B0280.9 (U3 small nucleolar RNA-associated protein 18 homolog) in Caenorhabditis elegans

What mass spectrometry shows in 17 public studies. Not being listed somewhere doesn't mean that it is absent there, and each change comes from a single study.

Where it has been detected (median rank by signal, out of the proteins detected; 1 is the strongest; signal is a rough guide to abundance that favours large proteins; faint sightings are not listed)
• gonad	#990 of 2500 (1 study)
• young adult	#2100 of 5200 (2 studies, 2100 to 2200)
• L4 larva	#2500 of 6000 (1 study)
• whole body	#2300 of 5200 (6 studies, 1700 to 3000)
• whole organism	#2400 of 4800 (4 studies, 1900 to 2500)
• whole animal	#2500 of 5000 (3 studies, 1700 to 3300)

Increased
• whole adult Caenorhabditis elegans worms fed E. coli HT115 | ncl-1 RNAi vs control RNAi at adult day 12 | 4.4x (n=5)

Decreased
• whole adult Caenorhabditis elegans worms fed E. coli HT115 | adult day 12 vs adult day 2, both control RNAi | 4.2x (n=5)

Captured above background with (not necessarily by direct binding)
• streptavidin pull-downs from L4-stage Caenorhabditis elegans worms grown on OP50 with biotin at 25 C | MSTR-1::TurboID pull-down vs wild-type N2 (no TurboID) | quantified only in MSTR-1 TurboID (n=3)

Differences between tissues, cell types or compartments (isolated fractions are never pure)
• Caenorhabditis elegans | gonad vs intestine, tissue pooled from five worms | 11x higher (n=4)